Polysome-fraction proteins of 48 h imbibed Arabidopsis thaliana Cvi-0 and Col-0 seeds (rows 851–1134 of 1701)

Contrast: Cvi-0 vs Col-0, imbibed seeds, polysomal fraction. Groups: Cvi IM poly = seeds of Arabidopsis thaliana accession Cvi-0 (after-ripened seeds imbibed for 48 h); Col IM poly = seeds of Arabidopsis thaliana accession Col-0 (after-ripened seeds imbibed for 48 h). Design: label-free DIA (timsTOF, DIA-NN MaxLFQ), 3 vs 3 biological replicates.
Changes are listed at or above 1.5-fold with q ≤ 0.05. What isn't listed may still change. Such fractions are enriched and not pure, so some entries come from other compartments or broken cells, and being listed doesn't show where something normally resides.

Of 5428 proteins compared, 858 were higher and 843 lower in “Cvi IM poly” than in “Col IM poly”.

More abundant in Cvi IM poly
- S-adenosyl-L-methionine-dependent methyltransferases superfamily protein (At4g29590) [3.1-fold, 2/2 agree]
- 3-hydroxyacyl-CoA dehydrogenase family protein (At3g15290) [3.1-fold, 3/3 agree]
- 3-oxo-5-alpha-steroid 4-dehydrogenase (DUF1295) (At1g18180) [3.1-fold, 3/3 agree]
- Acetylserotonin O-methyltransferase (ASMT) [3.1-fold, 3/3 agree]
- Probable voltage-gated potassium channel subunit beta (KAB1) [3.1-fold, 3/3 agree]
- Glutathione S-transferase U16 (GSTU16) [3.1-fold, 3/3 agree]
- Low-temperature-induced 78 kDa protein (RD29A) [3.1-fold, 3/3 agree]
- Oil body-associated protein 2C (OBAP2C) [3.1-fold, 3/3 agree]
- Multiprotein-bridging factor 1b (MBF1B) [3.1-fold, 3/3 agree]
- Ubiquitin carboxyl-terminal hydrolase 6 (UBP6) [3.1-fold, 3/3 agree]
- Probable pinoresinol-lariciresinol reductase 3 (PLR3) [3.1-fold, 3/3 agree]
- mRNA-decapping enzyme-like protein (At1g08370) [3-fold, 3/3 agree]
- UDP-glycosyltransferase 72D1 (UGT72D1) [3-fold, 3/3 agree]
- F-box/kelch-repeat protein At1g64840 (At1g64840) [3-fold, 2/2 agree]
- HAD-superfamily hydrolase, subfamily IG, 5'-nucleotidase (At5g48960) [3-fold, 3/3 agree]
- At5g18760 (At5g18760) [3-fold, 3/3 agree]
- Glucan endo-1,3-beta-glucosidase 7 (At4g34480) [3-fold, 3/3 agree]
- Protein LYK5 (LYK5) [3-fold, 3/3 agree]
- Acetate/butyrate--CoA ligase AAE7, peroxisomal (AAE7) [3-fold, 3/3 agree]
- At3g03590 (SWIB4) [3-fold, 3/3 agree]
- AT3g08600/F17O14_7 (F17O14.7) [3-fold, 3/3 agree]
- Monothiol glutaredoxin-S17 (GRXS17) [3-fold, 3/3 agree]
- Syntaxin-52 (SYP52) [3-fold, 3/3 agree]
- Plastidic glucose transporter 4 (At5g16150) [3-fold, 3/3 agree]
- Oleosin 20.3 kDa (OL2) [3-fold, 3/3 agree]
- Dihydrolipoyllysine-residue succinyltransferase component of 2-oxoglutarate dehydrogenase complex 2, mitochondrial (At4g26910/At5g55070) [3-fold, 3/3 agree]
- Protein MEI2-like 5 (ML5) [3-fold, 3/3 agree]
- Cytochrome P450 89A2 (CYP89A2) [3-fold, 3/3 agree]
- Probable ADP-ribosylation factor GTPase-activating protein AGD9 (AGD9) [3-fold, 3/3 agree]
- 2-oxoisovalerate dehydrogenase subunit beta 2, mitochondrial (DIN4) [3-fold, 3/3 agree]
- Berberine bridge enzyme-like 8 (At1g30700) [3-fold, 3/3 agree]
- RGG repeats nuclear RNA binding protein C (RGGC) [3-fold, 3/3 agree]
- Tetratricopeptide repeat (TPR)-like superfamily protein (NASP) [3-fold, 3/3 agree]
- Protein ESSENTIAL FOR POTEXVIRUS ACCUMULATION 1 (EXA1) [3-fold, 3/3 agree]
- 28 kDa heat/acid-stable phosphoprotein-like protein (MUSE7) [3-fold, 3/3 agree]
- Putative proteasome subunit alpha type-4-B (PAC2/PAC1) [3-fold, 3/3 agree]
- NADPH-dependent aldehyde reductase 1, chloroplastic (ChlADR1) [2.9-fold, 3/3 agree]
- Molybdopterin synthase catalytic subunit (MOCS2) [2.9-fold, 3/3 agree]
- Choline transporter-like protein (F20M13.200) [2.9-fold, 3/3 agree]
- AT4g17070/dl4565c (DL4565C) [2.9-fold, 3/3 agree]
- Serine/threonine-protein kinase SRK2A (SRK2A/SRK2D/SRK2I/…) [2.9-fold, 3/3 agree]
- Probable polyamine transporter At1g31830 (At1g31830) [2.9-fold, 3/3 agree]
- 2S seed storage protein 3 (AT2S3) [2.9-fold, 3/3 agree]
- G-type lectin S-receptor-like serine/threonine-protein kinase At1g11330 (At1g11330) [2.9-fold, 3/3 agree]
- UFD1 [2.9-fold, 3/3 agree]
- ATP synthase subunit delta, chloroplastic (ATPD) [2.9-fold, 3/3 agree]
- Peptide methionine sulfoxide reductase A4, chloroplastic (MSR4) [2.9-fold, 3/3 agree]
- T6D22.13 (At1g08050) [2.9-fold, 3/3 agree]
- Uncharacterized protein At3g61260 (At3g61260) [2.9-fold, 3/3 agree]
- Succinate--CoA ligase [ADP-forming] subunit alpha-2, mitochondrial (At5g23250) [2.9-fold, 3/3 agree]
- Uncharacterized TPR repeat-containing protein At2g32450 (At2g32450) [2.9-fold, 3/3 agree]
- 2-nitropropane dioxygenase-like protein (MSJ1.9) [2.9-fold, 3/3 agree]
- glucan endo-1,3-beta-D-glucosidase (T22E16.90) [2.9-fold, 3/3 agree]
- Leucine-rich repeat extensin-like protein 3 (LRX3) [2.9-fold, 2/2 agree]
- 14-3-3-like protein G-BOX factor 14 lambda (GRF6) [2.9-fold, 3/3 agree]
- Indole-3-acetaldehyde oxidase (AAO1) [2.9-fold, 3/3 agree]
- Fructose-bisphosphate aldolase 6, cytosolic (FBA6) [2.9-fold, 3/3 agree]
- Inositol-phosphate phosphatase (VTC4) [2.9-fold, 3/3 agree]
- Vacuolar protein sorting-associated protein 35A (VPS35A) [2.9-fold, 3/3 agree]
- Bifunctional L-3-cyanoalanine synthase/cysteine synthase D2 (CYSD2) [2.9-fold, 3/3 agree]
- ARM repeat superfamily protein (At3g15180) [2.9-fold, 3/3 agree]
- Thioredoxin Y1, chloroplastic (At1g76760) [2.9-fold, 3/3 agree]
- Farnesylcysteine lyase (FCLY) [2.9-fold, 3/3 agree]
- Probable glycosyltransferase At5g03795 (At5g03795) [2.8-fold, 3/3 agree]
- Protein C2-DOMAIN ABA-RELATED 7 (CAR7) [2.8-fold, 3/3 agree]
- Nuclear-pore anchor (NUA) [2.8-fold, 3/3 agree]
- Ubiquinone biosynthesis monooxygenase COQ6, mitochondrial (COQ6) [2.8-fold, 3/3 agree]
- Plant UBX domain-containing protein 8 (PUX8) [2.8-fold, 3/3 agree]
- Phosphatidylserine decarboxylase proenzyme 3 (PSD3) [2.8-fold, 3/3 agree]
- SOUL heme-binding family protein (SOUL-1) [2.8-fold, 3/3 agree]
- DPP6 N-terminal domain-like protein (At1g21680) [2.8-fold, 3/3 agree]
- Thioredoxin H5 (TRX5) [2.8-fold, 3/3 agree]
- Myrosinase 1 (TGG1) [2.8-fold, 3/3 agree]
- soluble epoxide hydrolase (SEH) [2.8-fold, 3/3 agree]
- Coilin (COIL) [2.8-fold, 3/3 agree]
- At5g64430 (At5g64430) [2.8-fold, 3/3 agree]
- Molybdenum cofactor sulfurase family protein (T19K24.17) [2.8-fold, 3/3 agree]
- Ubiquitin-conjugating enzyme E2 4 (UBC4) [2.8-fold, 3/3 agree]
- Vacuolar fusion protein CCZ1 homolog A (CCZ1A) [2.8-fold, 3/3 agree]
- Dihydrolipoyl dehydrogenase 2, chloroplastic (LPD2) [2.8-fold, 3/3 agree]
- U4/U6 small nuclear ribonucleoprotein Prp31 homolog (PRP31) [2.8-fold, 3/3 agree]
- AT4g21580/F18E5_200 (F18E5.200) [2.8-fold, 3/3 agree]
- Probable phospholipid hydroperoxide glutathione peroxidase 6, mitochondrial (GPX6) [2.8-fold, 3/3 agree]
- At2g27680/F15K20.22 (At2g27680) [2.8-fold, 3/3 agree]
- Eukaryotic translation initiation factor 4B2 (EIF4B2) [2.8-fold, 3/3 agree]
- Late embryogenesis abundant domain-containing protein / LEA domain-containing protein (At1g72100) [2.8-fold, 3/3 agree]
- Oil body-associated protein 2A (OBAP2A) [2.8-fold, 3/3 agree]
- Nuclear pore complex protein NUP50A (NUP50A) [2.8-fold, 3/3 agree]
- Inosine-5'-monophosphate dehydrogenase 1 (IMPDH) [2.8-fold, 3/3 agree]
- Probable sarcosine oxidase (At2g24580) [2.8-fold, 3/3 agree]
- Syntaxin-23 (SYP23/SYP22) [2.8-fold, 3/3 agree]
- FKBP12-interacting protein of 37 kDa (FIP37) [2.7-fold, 3/3 agree]
- Protein FREE1 (FREE1) [2.7-fold, 3/3 agree]
- Tetraspanin-18 (TOM2AH2) [2.7-fold, 3/3 agree]
- Aldehyde dehydrogenase family 7 member B4 (ALDH7B4) [2.7-fold, 3/3 agree]
- DEAD-box ATP-dependent RNA helicase 21 (RH21) [2.7-fold, 3/3 agree]
- At3g12480/MQC3.32 (NF-YC11) [2.7-fold, 3/3 agree]
- TOM1-like protein 5 (TOL5) [2.7-fold, 3/3 agree]
- Phospholipase A(1) LCAT3 (LCAT3) [2.7-fold, 3/3 agree]
- At2g45510 (CYP704A2) [2.7-fold, 3/3 agree]
- Nucleosome assembly protein 1;3 (NAP1;3) [2.7-fold, 3/3 agree]
- Dynein light chain (DL4005W) [2.7-fold, 2/2 agree]
- DNA damage-repair/toleration protein DRT102 (DRT102) [2.7-fold, 3/3 agree]
- Glutaredoxin-C1 (GRXC1) [2.7-fold, 3/3 agree]
- At5g11810 (T22P22_200) [2.7-fold, 3/3 agree]
- Lactoylglutathione lyase GLX1 (GLX1) [2.7-fold, 3/3 agree]
- E3 ubiquitin-protein ligase ATL6 (ATL6) [2.7-fold, 3/3 agree]
- Protein OSB4, chloroplastic (OSB4) [2.7-fold, 2/2 agree]
- Stearoyl-[acyl-carrier-protein] 9-desaturase 1, chloroplastic (S-ACP-DES1) [2.7-fold, 3/3 agree]
- Signal recognition particle subunit SRP54 3 (SRP-54C) [2.7-fold, 3/3 agree]
- 11-beta-hydroxysteroid dehydrogenase-like 6 (HSD6) [2.7-fold, 3/3 agree]
- 14-3-3-like protein GF14 phi (GRF4) [2.7-fold, 3/3 agree]
- Hyperosmolality-gated Ca2+ permeable channel 4.1 (OSCA4.1) [2.7-fold, 3/3 agree]
- 2-oxoglutarate-dependent dioxygenase AOP3 (AOP3) [2.7-fold, 3/3 agree]
- Arginase 1, mitochondrial (ARGAH1) [2.7-fold, 3/3 agree]
- P-loop containing nucleoside triphosphate hydrolases superfamily protein (MCI2.1) [2.7-fold, 3/3 agree]
- Peroxisomal 2,4-dienoyl-CoA reductase [(3E)-enoyl-CoA-producing] (At3g12800) [2.7-fold, 3/3 agree]
- Phosphatidylinositol 3,4,5-trisphosphate 3-phosphatase and protein-tyrosine-phosphatase PTEN2A (PTEN2A) [2.7-fold, 3/3 agree]
- Protein RISC-INTERACTING CLEARING 3'-5' EXORIBONUCLEASE 2 (RICE2) [2.7-fold, 3/3 agree]
- Protein HOMOLOG OF MAMMALIAN LYST-INTERACTING PROTEIN 5 (LIP5) [2.6-fold, 3/3 agree]
- Ubiquitin receptor RAD23d (RAD23D) [2.6-fold, 3/3 agree]
- Early nodulin-like protein 2 (ENODL2) [2.6-fold, 3/3 agree]
- Heat shock 70 kDa protein 4 (HSP70-4) [2.6-fold, 3/3 agree]
- Eukaryotic peptide chain release factor subunit 1-1 (ERF1-1) [2.6-fold, 3/3 agree]
- Biotin carboxyl carrier protein of acetyl-CoA carboxylase 2, chloroplastic (BCCP2) [2.6-fold, 3/3 agree]
- At3g27200 (At3g27200) [2.6-fold, 3/3 agree]
- Acetyl-CoA acetyltransferase 2 (ACCT2) [2.6-fold, 3/3 agree]
- 2-Cys peroxiredoxin BAS1-like, chloroplastic (At5g06290) [2.6-fold, 3/3 agree]
- Dicarboxylate transporter 2.1, chloroplastic (DIT2-1) [2.6-fold, 3/3 agree]
- Sorting nexin 2A (SNX2A) [2.6-fold, 3/3 agree]
- Pectinesterase inhibitor 6 (PMEI6) [2.6-fold, 3/3 agree]
- Thioredoxin-like protein CXXS1 (CXXS1) [2.6-fold, 3/3 agree]
- Oleosin 5 (At3g01570) [2.6-fold, 3/3 agree]
- DNAJ heat shock family protein (At4g28480) [2.6-fold, 3/3 agree]
- Plant UBX domain-containing protein 4 (PUX4) [2.6-fold, 3/3 agree]
- fructose-bisphosphatase (MSJ1.22) [2.6-fold, 3/3 agree]
- Non-specific lipid transfer protein GPI-anchored 31 (LTPG31) [2.6-fold, 3/3 agree]
- Protein root UVB sensitive 6 (RUS6) [2.6-fold, 3/3 agree]
- Alpha-N-acetylglucosaminidase (NAGLU) [2.6-fold, 3/3 agree]
- Anther-specific proline-rich protein APG (APG) [2.6-fold, 3/3 agree]
- Ubiquitin domain-containing protein DSK2b (DSK2B) [2.6-fold, 3/3 agree]
- Beta-amylase 5 (BAM5) [2.6-fold, 3/3 agree]

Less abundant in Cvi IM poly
- Small ribosomal subunit protein uS5c (rps5) [3.2-fold, 3/3 agree]
- Trafficking protein particle complex II-specific subunit 130 homolog (TRS130) [3.2-fold, 3/3 agree]
- Phosphoenolpyruvate carboxylase 3 (PPC3) [3.2-fold, 3/3 agree]
- At1g15730/F7H2_7 (At1g15730) [3.2-fold, 2/2 agree]
- 30-kDa cleavage and polyadenylation specificity factor 30 (CPSF30) [3.2-fold, 2/2 agree]
- Transmembrane 9 superfamily member 1 (TMN1) [3.2-fold, 3/3 agree]
- Mitochondrial adenine nucleotide transporter ADNT1 (ADNT1) [3.2-fold, 3/3 agree]
- Lung seven transmembrane receptor family protein (At2g01070) [3.2-fold, 2/2 agree]
- Probable nucleolar protein 5-2 (NOP5-2) [3.2-fold, 3/3 agree]
- Superoxide dismutase [Fe] 2, chloroplastic (FSD2) [3.2-fold, 3/3 agree]
- At4g09040 (CP33C) [3.2-fold, 2/2 agree]
- COBRA-like protein 7 (COBL7) [3.2-fold, 3/3 agree]
- Mitochondrial transcription termination factor family protein (MTERF7) [3.2-fold, 2/2 agree]
- Pectin acetylesterase 10 (PAE10/PAE12) [3.2-fold, 3/3 agree]
- Protein trichome birefringence-like 16 (TBL16) [3.2-fold, 3/3 agree]
- Transmembrane protein (DUF616) (EMB2756) [3.1-fold, 2/2 agree]
- GDSL esterase/lipase At3g14220 (At3g14220) [3.1-fold, 3/3 agree]
- At1g21090 (At1g21090) [3.1-fold, 3/3 agree]
- Protein MOR1 (MOR1) [3.1-fold, 3/3 agree]
- Ribosome 60S biogenesis amino-terminal protein (EMB2788) [3.1-fold, 2/2 agree]
- Peptidyl serine alpha-galactosyltransferase (SERGT1) [3.1-fold, 3/3 agree]
- Probable ubiquitin-like-specific protease 2B (ULP2B) [3.1-fold, 2/2 agree]
- Elongation factor G, chloroplastic (CPEFG) [3.1-fold, 3/3 agree]
- Large ribosomal subunit protein uL23z (RPL23AA/RPL23AB) [3.1-fold, 3/3 agree]
- Alba DNA/RNA-binding protein (ALBA1) [3.1-fold, 3/3 agree]
- CBS domain-containing protein CBSCBSPB3 (CBSCBSPB3) [3.1-fold, 3/3 agree]
- Kinesin-like protein KIN-14E (KIN14E) [3.1-fold, 2/2 agree]
- Probable beta-1,3-galactosyltransferase 12 (B3GALT12) [3.1-fold, 3/3 agree]
- Chlorophyll a-b binding protein, chloroplastic (LHCB6) [3.1-fold, 3/3 agree]
- Serine acetyltransferase 5 (SAT5) [3.1-fold, 3/3 agree]
- ARM repeat superfamily protein (At5g14790) [3.1-fold, 2/2 agree]
- 24-methylenesterol C-methyltransferase 3 (SMT3) [3.1-fold, 3/3 agree]
- Transmembrane 9 superfamily member 9 (TMN9) [3.1-fold, 3/3 agree]
- Large ribosomal subunit protein eL14y (RPL14B) [3.1-fold, 3/3 agree]
- Phosphoinositide phosphatase SAC7 (SAC7) [3.1-fold, 3/3 agree]
- Protein RER1C (RER1C) [3.1-fold, 2/2 agree]
- Large ribosomal subunit protein uL16x (RPL10C) [3.1-fold, 3/3 agree]
- Pyruvate dehydrogenase E1 component subunit alpha-2, mitochondrial (IAR4) [3.1-fold, 3/3 agree]
- Large ribosomal subunit protein uL1c (At2g42710) [3.1-fold, 3/3 agree]
- Transducin family protein / WD-40 repeat family protein (At3g21540) [3.1-fold, 3/3 agree]
- AT4g17010/dl4535w (DL4535W) [3.1-fold, 2/2 agree]
- Protein transport protein SEC31 homolog B (SEC31B) [3.1-fold, 3/3 agree]
- Small ribosomal subunit protein uS9m (RPS9M) [3.1-fold, 3/3 agree]
- Uveal autoantigen with coiled-coil/ankyrin (DL3935W) [3.1-fold, 2/2 agree]
- Eukaryotic aspartyl protease family protein (SAP2) [3.1-fold, 3/3 agree]
- RNA-binding (RRM/RBD/RNP motifs) family protein (MDF20.11) [3.1-fold, 3/3 agree]
- Vesicle-associated membrane protein 724 (VAMP724) [3.1-fold, 2/2 agree]
- 5-methyltetrahydropteroyltriglutamate--homocysteine methyltransferase 1 (MS1) [3-fold, 3/3 agree]
- Myosin-12 (XI-F) [3-fold, 2/2 agree]
- Serine/threonine-protein phosphatase 2A 65 kDa regulatory subunit A alpha isoform (PP2AA1) [3-fold, 3/3 agree]
- Calcium-transporting ATPase 3, endoplasmic reticulum-type (ECA3) [3-fold, 3/3 agree]
- ABC transporter F family member 1 (ABCF1) [3-fold, 3/3 agree]
- Protein ESMERALDA 1 (ESMD1) [3-fold, 3/3 agree]
- Protein CURVATURE THYLAKOID 1B, chloroplastic (CURT1B) [3-fold, 3/3 agree]
- E3 ubiquitin-protein ligase HAKAI homolog (HAKAI) [3-fold, 3/3 agree]
- Transducin/WD40 repeat-like superfamily protein (At2g18900) [3-fold, 3/3 agree]
- Probable methyltransferase PMT3 (At4g14360) [3-fold, 3/3 agree]
- Peroxisomal ATPase PEX1 (PEX1) [3-fold, 3/3 agree]
- non-specific serine/threonine protein kinase (PK3) [3-fold, 3/3 agree]
- Arabinosyltransferase XEG113 (XEG113) [3-fold, 3/3 agree]
- Glutamate-1-semialdehyde 2,1-aminomutase 1, chloroplastic (GSA1/GSA2) [3-fold, 3/3 agree]
- Lon protease homolog 2, peroxisomal (LON2) [3-fold, 3/3 agree]
- Probable methyltransferase PMT9 (At5g14430) [3-fold, 3/3 agree]
- Bifunctional riboflavin biosynthesis protein RIBA 1, chloroplastic (RIBA1) [3-fold, 3/3 agree]
- Photosystem I P700 chlorophyll a apoprotein A2 (psaB) [3-fold, 3/3 agree]
- DNA gyrase subunit B, mitochondrial (GYRBM/GYRBC) [3-fold, 3/3 agree]
- Large ribosomal subunit protein uL24c (RPL24) [3-fold, 3/3 agree]
- Large ribosomal subunit protein uL30z (RPL7A) [3-fold, 3/3 agree]
- Small ribosomal subunit protein eS28x (RPS28C) [3-fold, 3/3 agree]
- Small ribosomal subunit protein RACK1z (RACK1A) [3-fold, 3/3 agree]
- Starch synthase 2, chloroplastic/amyloplastic (SS2) [3-fold, 2/2 agree]
- At1g64880 (At1g64880) [3-fold, 3/3 agree]
- At5g57460 (TML) [3-fold, 3/3 agree]
- Small ribosomal subunit protein uS7y (RPS5B/RPS5A) [3-fold, 3/3 agree]
- Glutamyl-tRNA(Gln) amidotransferase subunit B, chloroplastic/mitochondrial (GATB) [3-fold, 3/3 agree]
- Transmembrane 9 superfamily member 12 (TMN12) [2.9-fold, 3/3 agree]
- Di-glucose binding protein with Leucine-rich repeat domain-containing protein (LLR1) [2.9-fold, 3/3 agree]
- Ras-related protein RABA5c (RABA5C/RABA5D) [2.9-fold, 3/3 agree]
- DEAD-box ATP-dependent RNA helicase 47, mitochondrial (RH47) [2.9-fold, 2/2 agree]
- Phosphoenolpyruvate carboxykinase (ATP) 2 (PCK2/PCK1) [2.9-fold, 3/3 agree]
- Ycf3-interacting protein 1, chloroplastic (Y3IP1) [2.9-fold, 3/3 agree]
- Protein PEROXIN-4 (PEX4) [2.9-fold, 3/3 agree]
- Carbamoyl phosphate synthase small chain, chloroplastic (CARA) [2.9-fold, 3/3 agree]
- Small ribosomal subunit protein uS5x (RPS2C/RPS2D) [2.9-fold, 3/3 agree]
- 26S proteasome non-ATPase regulatory subunit 2 homolog A (RPN1A) [2.9-fold, 3/3 agree]
- Glutamine--fructose-6-phosphate aminotransferase [isomerizing] 1 (GFAT1) [2.9-fold, 2/2 agree]
- SEC12-like protein 1 (PHF1) [2.9-fold, 3/3 agree]
- Actin-11 (ACT11) [2.9-fold, 2/2 agree]
- Beta-glucuronosyltransferase GlcAT14A (GLCAT14A) [2.9-fold, 3/3 agree]
- Hexokinase-1 (HXK1) [2.9-fold, 3/3 agree]
- Cellulose synthase-like protein E1 (CSLE1) [2.9-fold, 3/3 agree]
- Cysteine proteinase inhibitor 1 (CYS1) [2.9-fold, 3/3 agree]
- Alpha-galactosidase 2 (AGAL2) [2.9-fold, 2/2 agree]
- Fructokinase-like 2, chloroplastic (FLN2) [2.9-fold, 2/2 agree]
- E3 ubiquitin-protein ligase listerin (At5g58410) [2.9-fold, 3/3 agree]
- NEDD8-activating enzyme E1 regulatory subunit AXR1 (AXR1) [2.9-fold, 3/3 agree]
- Calmodulin-binding transcription activator 2 (CAMTA2) [2.9-fold, 3/3 agree]
- Conserved oligomeric Golgi complex subunit 3 (COG3) [2.9-fold, 3/3 agree]
- At1g80480 (PTAC17) [2.9-fold, 3/3 agree]
- Cytochrome P450 (CYP72A7) [2.9-fold, 2/2 agree]
- Flavone 3'-O-methyltransferase 1 (OMT1) [2.8-fold, 3/3 agree]
- E3 ubiquitin-protein ligase UPL2 (UPL2) [2.8-fold, 3/3 agree]
- Calcium-binding EF hand family protein (ATEH2) [2.8-fold, 3/3 agree]
- Small ribosomal subunit protein uS9z (RPS16A) [2.8-fold, 3/3 agree]
- Cytochrome P450 76C1 (CYP76C1) [2.8-fold, 3/3 agree]
- Mitochondrial dicarboxylate/tricarboxylate transporter DTC (DTC) [2.8-fold, 3/3 agree]
- Jacalin-related lectin 20 (JAL20) [2.8-fold, 3/3 agree]
- Probable methyltransferase At1g29790 (CLSC5) [2.8-fold, 3/3 agree]
- S-adenosyl-L-methionine-dependent methyltransferases superfamily protein (TRM4A) [2.8-fold, 2/2 agree]
- AP3-complex subunit beta-A (AP3BA) [2.8-fold, 3/3 agree]
- Lysine-specific demethylase JMJ25 (JMJ25) [2.8-fold, 2/2 agree]
- Serine/threonine-protein kinase STY8 (STY8) [2.8-fold, 3/3 agree]
- Coatomer subunit gamma (At4g34450) [2.8-fold, 3/3 agree]
- UPF0496 protein At2g18630 (At2g18630) [2.8-fold, 2/2 agree]
- Cytochrome B5 isoform D (CYTB5-D) [2.8-fold, 3/3 agree]
- Translation initiation factor eIF2B subunit delta (MBB18.19) [2.8-fold, 3/3 agree]
- Protein ROOT HAIR DEFECTIVE 3 (RHD3) [2.8-fold, 3/3 agree]
- Glutathione gamma-glutamylcysteinyltransferase 1 (PCS1) [2.8-fold, 3/3 agree]
- Tubulin beta-4 chain (TUBB4) [2.8-fold, 3/3 agree]
- GPI inositol-deacylase (At3g27325) [2.8-fold, 3/3 agree]
- Small ribosomal subunit protein eS4x (RPS4D) [2.8-fold, 3/3 agree]
- 26S proteasome regulatory subunit 6A homolog B (RPT5B/RPT5A) [2.8-fold, 3/3 agree]
- H/ACA ribonucleoprotein complex subunit 2-like protein (At5g08180) [2.8-fold, 3/3 agree]
- Ribosome assembly factor mrt4 (RDP1) [2.8-fold, 3/3 agree]
- Peroxisomal membrane protein 11E (PEX11E) [2.8-fold, 3/3 agree]
- Small ribosomal subunit protein eS30z/eS30y/eS30x (RPS30A) [2.8-fold, 3/3 agree]
- Protein SWEETIE (SWEETIE) [2.8-fold, 3/3 agree]
- DEAD-box ATP-dependent RNA helicase 39 (RH39) [2.8-fold, 3/3 agree]
- Nucleolar protein 56 (NOP56) [2.7-fold, 3/3 agree]
- Small ribosomal subunit protein eS28z/eS28y (RPS28A) [2.7-fold, 3/3 agree]
- 26S proteasome regulatory subunit 6A homolog A (RPT5A) [2.7-fold, 3/3 agree]
- Small ribosomal subunit protein uS7z (RPS5A) [2.7-fold, 3/3 agree]
- Probable UDP-arabinopyranose mutase 4 (RGP4) [2.7-fold, 3/3 agree]
- Novel plant SNARE 11 (NPSN11) [2.7-fold, 2/2 agree]
- Dynamin-related protein 3A (DRP3A) [2.7-fold, 3/3 agree]
- Probable methyltransferase PMT26 (At5g64030) [2.7-fold, 3/3 agree]
- Aldehyde dehydrogenase family 3 member H1 (ALDH3H1) [2.7-fold, 3/3 agree]
- Protein PLASTID TRANSCRIPTIONALLY ACTIVE 14 (PTAC14) [2.7-fold, 3/3 agree]
- Protein AUXIN RESPONSE 4 (AXR4) [2.7-fold, 3/3 agree]
- Transportin-1 (TRN1) [2.7-fold, 3/3 agree]
- Protein ILITYHIA (ILA) [2.7-fold, 3/3 agree]
- Coatomer subunit beta'-3 (At3g15980/At1g52360) [2.7-fold, 3/3 agree]